## PA14_51570 (Uncharacterized protein), Pseudomonas aeruginosa

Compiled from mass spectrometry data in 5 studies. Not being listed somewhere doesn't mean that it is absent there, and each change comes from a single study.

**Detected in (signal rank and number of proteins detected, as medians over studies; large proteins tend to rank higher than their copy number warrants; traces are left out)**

• cultured cells [#1200 of 2600 (4 studies, 450 to 2800)]

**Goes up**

• nutrient-replete growth vs 48 h nitrogen starvation — Pseudomonas aeruginosa UCBPP-PA14 cells in MOPS minimal medium — 2.9x (n=4)
• 3 h vs 1 h of growth — Pseudomonas aeruginosa PA14 liquid cultures — 2.3x (n=4)